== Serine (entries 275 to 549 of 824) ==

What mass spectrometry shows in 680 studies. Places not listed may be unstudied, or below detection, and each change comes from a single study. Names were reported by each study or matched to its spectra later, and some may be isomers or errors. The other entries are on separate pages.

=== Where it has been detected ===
  cortical organoids (Homo sapiens)  1 study
  CD8 CAR-T cells (Homo sapiens)  1 study
  feces (Homo sapiens with Campylobacter)  1 study
  primary tumor (Homo sapiens)  1 study
  metastatic tumor (Homo sapiens)  1 study
  tear fluid (Homo sapiens)  1 study
  glioblastoma cells (Homo sapiens)  1 study
  JHOC-5 cells (Homo sapiens)  1 study
  skin-derived cells (Homo sapiens)  1 study
  BT-474 cells (Homo sapiens)  1 study
  CAL-120 cells (Homo sapiens)  1 study
  HCC1806 cells (Homo sapiens)  1 study
  Hs 578T cells (Homo sapiens)  1 study
  SUM159PT cells (Homo sapiens)  1 study
  pulmonary artery smooth muscle cells (Homo sapiens)  1 study
  MDA-MB-453 cells (Homo sapiens)  1 study
  lymphoblastoid cells (Homo sapiens)  1 study
  iPSC-derived cardiomyocytes (Homo sapiens)  1 study
  lung tumor (Homo sapiens)  1 study
  T cells (Homo sapiens)  1 study
  MIA PaCa-2 cells (Homo sapiens)  1 study
  iPSC-derived microglia (Homo sapiens)  1 study
  red blood cells (Homo sapiens with Plasmodium falciparum)  1 study
  CAR-T cells (Homo sapiens)  1 study
  blood (Homo sapiens)  1 study
  monocytes (Homo sapiens)  1 study
  A375-VR cells (Homo sapiens)  1 study
  red blood cells (Homo sapiens with Babesia divergens)  1 study
  MCF10A cells (Homo sapiens)  1 study
  natural killer cells (Homo sapiens)  1 study
  IMR-90 cells (Homo sapiens)  1 study
  H1299 cells (Homo sapiens)  1 study
  A-498 cells (Homo sapiens)  1 study
  UMRC-2 cells (Homo sapiens)  1 study
  UMRC-6 cells (Homo sapiens)  1 study
  clear cell renal cell carcinoma (Homo sapiens)  1 study
  kidney (Homo sapiens)  1 study
  right atrium (Homo sapiens)  1 study
  cerebral cortex (Homo sapiens)  1 study
  lymphoblastoid cell lines (Homo sapiens)  1 study
  neural progenitor cells (Homo sapiens)  1 study
  iPSC-derived neural progenitor cells (Homo sapiens)  1 study
  iPSC-derived forebrain neurons (Homo sapiens)  1 study
  143B cells (Homo sapiens)  1 study
  143B cells (Homo sapiens with Saccharomyces cerevisiae)  1 study
  NALM-6 cells (Homo sapiens)  1 study
  REH cells (Homo sapiens)  1 study
  SEM cells from CNS (Homo sapiens)  1 study
  glioma stem cells (Homo sapiens)  1 study
  shoot (Hordeum vulgare)  1 study
  cultured cells (Lacticaseibacillus casei)  1 study
  edible part (Lactuca sativa)  1 study
  seed (Lens culinaris)  1 study
  liver (Macaca fascicularis)  1 study
  blood serum (Macaca fascicularis)  1 study
  hepatic portal vein serum (Macaca fascicularis)  1 study
  blood plasma (Macaca mulatta)  1 study
  pupa (Megachile rotundata)  1 study
  brain (Mesocricetus auratus)  1 study
  juvenile (Metacarcinus magister)  1 study
  blood plasma (Mirounga angustirostris)  1 study
  cultured cells (Mortierella alpina)  1 study
  gut (Mus musculus)  1 study
  ileal contents (Mus musculus)  1 study
  small intestinal content (Mus musculus)  1 study
  natural killer cells (Mus musculus)  1 study
  epididymal white adipose tissue (Mus musculus)  1 study
  pre-B cells (Mus musculus)  1 study
  hindbrain (Mus musculus)  1 study
  YA95 lymphoma cells (Mus musculus)  1 study
  AGY571 cells (Mus musculus)  1 study
  feces (Mus musculus with Bacteroides acidifaciens)  1 study
  feces (Mus musculus with Clostridia)  1 study
  NIH-3T3 cells (Mus musculus)  1 study
  glioblastoma neurospheres (Mus musculus)  1 study
  RAW264.7 cells (Mus musculus)  1 study
  RAW264.7 cells (Mus musculus with murine norovirus 1)  1 study
  hypothalamus (Mus musculus)  1 study
  nucleus accumbens (Mus musculus)  1 study
  heart left ventricle (Mus musculus)  1 study
  cecal contents (Mus musculus with Clostridioides difficile)  1 study
  blood serum (Mus musculus with Pseudomonas aeruginosa)  1 study
  C2C12 myoblasts (Mus musculus)  1 study
  anterior cortex (Mus musculus)  1 study
  soft tissue sarcoma (Mus musculus)  1 study
  intestinal organoids (Mus musculus)  1 study
  cecal contents (Mus musculus with Bacteroides thetaiotaomicron with Clostridium sporogenes with Escherichia coli)  1 study
  cecal contents (Mus musculus with Bacteroides thetaiotaomicron with Clostridium sporogenes with Escherichia coli with Clostridioides difficile)  1 study
  cecal contents (Mus musculus with Bacteroides thetaiotaomicron with Collinsella aerofaciens with Eubacterium rectale with Parabacteroides distasonis with Edwardsiella tarda)  1 study
  cecal contents (Mus musculus with Bacteroides thetaiotaomicron with Collinsella aerofaciens with Eubacterium rectale with Parabacteroides distasonis with Edwardsiella tarda with Clostridium sporogenes)  1 study
  cecal contents (Mus musculus with Bacteroides thetaiotaomicron)  1 study
  cecal contents (Mus musculus with Anaerostipes sp.)  1 study
  cecal contents (Mus musculus with Citrobacter portucalensis)  1 study
  feces (Mus musculus with Bacteroides thetaiotaomicron with Collinsella aerofaciens with Eubacterium rectale with Parabacteroides distasonis with Edwardsiella tarda)  1 study
  feces (Mus musculus with Bacteroides thetaiotaomicron with Collinsella aerofaciens with Eubacterium rectale with Parabacteroides distasonis with Edwardsiella tarda with Clostridium sporogenes)  1 study
  feces (Mus musculus with Bacteroides thetaiotaomicron)  1 study
  feces (Mus musculus with Anaerostipes sp.)  1 study
  feces (Mus musculus with Citrobacter portucalensis)  1 study
  blood serum (Mus musculus with Anaerostipes sp.)  1 study
  blood serum (Mus musculus with Citrobacter portucalensis)  1 study
  urine (Mus musculus with Bacteroides thetaiotaomicron with Collinsella aerofaciens with Eubacterium rectale with Parabacteroides distasonis with Edwardsiella tarda)  1 study
  urine (Mus musculus with Bacteroides thetaiotaomicron with Collinsella aerofaciens with Eubacterium rectale with Parabacteroides distasonis with Edwardsiella tarda with Clostridium sporogenes)  1 study
  urine (Mus musculus with Bacteroides thetaiotaomicron)  1 study
  urine (Mus musculus with Anaerostipes sp.)  1 study
  urine (Mus musculus with Citrobacter portucalensis)  1 study
  blood serum (Mus musculus with Bacteroides thetaiotaomicron with Collinsella aerofaciens with Eubacterium rectale with Parabacteroides distasonis with Edwardsiella tarda)  1 study
  blood serum (Mus musculus with Bacteroides thetaiotaomicron with Collinsella aerofaciens with Eubacterium rectale with Parabacteroides distasonis with Edwardsiella tarda with Clostridium sporogenes)  1 study
  blood serum (Mus musculus with Bacteroides thetaiotaomicron)  1 study
  blood serum (Mus musculus with Clostridium sporogenes)  1 study
  blood plasma (Mus musculus with Plasmodium chabaudi)  1 study
  podocytes (Mus musculus)  1 study
  macrophages (Mus musculus)  1 study
  macrophages (Mus musculus with Homo sapiens)  1 study
  peritoneal macrophages (Mus musculus)  1 study
  stress erythroid progenitors (Mus musculus)  1 study
  duodenum (Mus musculus)  1 study
  skeletal muscle (tibialis anterior) (Mus musculus)  1 study
  skeletal muscle (upper arm) (Mus musculus)  1 study
  4T1 cells (Mus musculus)  1 study
  cecum (Mus musculus with Escherichia coli)  1 study
  hematopoietic stem and progenitor cells (Mus musculus)  1 study
  tumor-infiltrating neutrophils (Mus musculus)  1 study
  cecum (Mus musculus with microbial community)  1 study
  intestinal epithelial cells (Mus musculus)  1 study
  Fh1fl/fl cells (Mus musculus)  1 study
  Fh1-/- cells (Mus musculus)  1 study
  kidney epithelial cells (Mus musculus)  1 study
  subcutaneous adipose tissue (Mus musculus)  1 study
  mesenchymal stem cells (Mus musculus)  1 study
  alveolar macrophages (Mus musculus)  1 study
  spleen B cells (Mus musculus)  1 study
  tumor-associated myeloid cells (Mus musculus)  1 study
  blood CD8+ T cells (Mus musculus)  1 study
  spleen and lymph node CD8+ T cells (Mus musculus)  1 study
  eye organoids (Mus musculus)  1 study
  cecal contents (Mus musculus with Eggerthella lenta)  1 study
  large intestine contents (Mus musculus)  1 study
  large intestine contents (Mus musculus with Eggerthella lenta)  1 study
  small intestine contents (Mus musculus with Eggerthella lenta)  1 study
  dorsal vagal complex (Mus musculus)  1 study
  choroid plexus (Mus musculus)  1 study
  peripheral blood mononuclear cells (Mus musculus)  1 study
  spleen macrophages (Mus musculus)  1 study
  liver macrophages (Mus musculus)  1 study
  dorsal root ganglion (Mus musculus)  1 study
  cultured kidney cells (Mus musculus)  1 study
  fetal brain (Mus musculus)  1 study
  fetal heart (Mus musculus)  1 study
  fetal liver (Mus musculus)  1 study
  HY19636 cells (Mus musculus)  1 study
  MEL cells (Mus musculus)  1 study
  erythroid progenitor cells (Mus musculus)  1 study
  brainstem (Mus musculus)  1 study
  small intestine (Mus musculus)  1 study
  embryonic liver (Mus musculus)  1 study
  embryonic cerebrospinal fluid (Mus musculus)  1 study
  colon mucosa (Mus musculus)  1 study
  extraocular muscle (Mus musculus)  1 study
  CAR-T cells (Mus musculus)  1 study
  CD8 CAR-T cells (Mus musculus)  1 study
  bladder (Mus musculus)  1 study
  pancreas (Mus musculus)  1 study
  thymus (Mus musculus)  1 study
  tongue (Mus musculus)  1 study
  microglia (Mus musculus)  1 study
  proximal small intestine contents (Mus musculus)  1 study
  mid small intestine contents (Mus musculus)  1 study
  distal small intestine contents (Mus musculus)  1 study
  white adipose tissue (Mus musculus)  1 study
  amygdala (Mus musculus)  1 study
  feces (Mus musculus with Limosilactobacillus reuteri)  1 study
  bronchoalveolar lavage fluid (Mus musculus)  1 study
  extensor digitorum longus muscle (Mus musculus)  1 study
  lung tumor-derived cell lines (Mus musculus)  1 study
  MPNST cell lines (Mus musculus)  1 study
  3T3-L1 cells (Mus musculus)  1 study
  HY15549 cells (Mus musculus)  1 study
  astrocytes (Mus musculus)  1 study
  portal vein plasma (Mus musculus)  1 study
  small cell lung cancer cells (Mus musculus)  1 study
  T cells (Mus musculus)  1 study
  splenic Tfh cells (Mus musculus)  1 study
  edible part (Musa acuminata)  1 study
  cultured cells (Navicula pelliculosa)  1 study
  cultured cells (Navicula perminuta)  1 study
  leaf (Nicotiana tabacum)  1 study
  leaf (Nicotiana tabacum with Cucumber mosaic virus)  1 study
  cultured cells (Nitzschia lecointei)  1 study
  edible part (Ocimum basilicum)  1 study
  leaf (Ocimum basilicum)  1 study
  blood serum (Oncorhynchus mykiss)  1 study
  skeletal muscle (Oryctolagus cuniculus)  1 study
  whole plant (Oryza sativa)  1 study
  flag leaf (Oryza sativa)  1 study
  leaf (Oryza sativa)  1 study
  rumen fluid (Ovis aries)  1 study
  leaf (Panicum maximum)  1 study
  fruit (Phoenix dactylifera)  1 study
  cultured cells (Plasmodium falciparum)  1 study
  infected red blood cells (Plasmodium falciparum)  1 study
  cultured cells (Porphyromonas gingivalis)  1 study
  cultured cells (Prochlorococcus marinus)  1 study
  cultured cells (Prochlorococcus marinus with Prochlorococcus phage P-SSP7)  1 study
  edible part (Prunus persica)  1 study
  acorn (Quercus ilex)  1 study
  leaf (Quercus ilex)  1 study
  root (Quercus ilex)  1 study
  brain (Rattus norvegicus)  1 study
  duodenum (Rattus norvegicus)  1 study
  ileum (Rattus norvegicus)  1 study
  placenta (Rattus norvegicus)  1 study
  kidney cortex (Rattus norvegicus)  1 study
  kidney outer medulla (Rattus norvegicus)  1 study
  urine (Rattus norvegicus)  1 study
  amniotic fluid (Rattus norvegicus)  1 study
  retina (Rattus norvegicus)  1 study
  renal medulla (Rattus norvegicus)  1 study
  cecum (Rattus norvegicus)  1 study
  H9c2 cells (Rattus norvegicus)  1 study
  esophageal epithelium (Rattus norvegicus)  1 study
  gastrocnemius muscle (Rattus norvegicus)  1 study
  kidney (Rattus norvegicus)  1 study
  brown adipose tissue (Rattus norvegicus)  1 study
  white adipose tissue (Rattus norvegicus)  1 study
  cortex (Rattus norvegicus)  1 study
  hypothalamus (Rattus norvegicus)  1 study
  skeletal muscle (vastus lateralis) (Rattus norvegicus)  1 study
  adrenal gland (Rattus norvegicus)  1 study
  colon (Rattus norvegicus)  1 study
  spleen (Rattus norvegicus)  1 study
  ovary (Rattus norvegicus)  1 study
  small intestine (Rattus norvegicus)  1 study
  vena cava (Rattus norvegicus)  1 study
  cerebrospinal fluid (Rattus norvegicus)  1 study
  cerebral cortex (Rattus norvegicus)  1 study
  mesenchymal stem cells (Rattus norvegicus)  1 study
  cultured cells (Ruegeria pomeroyi)  1 study
  cultured cells (Salmonella enterica subsp. enterica serovar Typhimurium)  1 study
  adult female worms (Schistosoma mansoni)  1 study
  cultured cells (Sinorhizobium meliloti)  1 study
  ovary (Solanum lycopersicum)  1 study
  seed (Solanum lycopersicum with Solanum pimpinellifolium)  1 study
  edible part (Solanum lycopersicum)  1 study
  fruit (Solanum lycopersicum)  1 study
  edible part (Solanum tuberosum)  1 study
  blood plasma (Sorex araneus)  1 study
  edible part (Spinacia oleracea)  1 study
  cultured cells (Streptococcus gordonii)  1 study
  cultured cells (Streptococcus oralis)  1 study
  feces (Sus scrofa)  1 study
  feces (Sus scrofa with Escherichia coli)  1 study
  liver (Sus scrofa)  1 study
  kidney perfusate (Sus scrofa)  1 study
  urine (Sus scrofa)  1 study
  cultured cells (Synechocystis sp. PCC 6803)  1 study
  blood plasma (Tamiasciurus hudsonicus)  1 study
  cultured cells (Toxoplasma gondii)  1 study
  bradyzoite tissue cysts (Toxoplasma gondii)  1 study
  tachyzoites (Toxoplasma gondii)  1 study
  flag leaf (Triticum aestivum)  1 study
  cultured cells (Trypanosoma brucei brucei)  1 study
  cultured cells (Veillonella parvula)  1 study
  seed (Vigna unguiculata)  1 study
  wine (Vitis vinifera)  1 study
  tadpole (Xenopus tropicalis)  1 study
  tail (Xenopus tropicalis)  1 study
  whole tadpole (Xenopus tropicalis)  1 study
  leaf (Zea mays with Cochliobolus heterostrophus)  1 study
  shoot (Zea mays)  1 study
  edible part (Zea mays)  1 study
  kernel (Zea mays)  1 study
  gut (microbial community with Mus musculus)  1 study
  small intestine contents (microbial community with Mus musculus)  1 study
  cecal contents (microbial community with Mus musculus)  1 study
  feces (microbial community)  1 study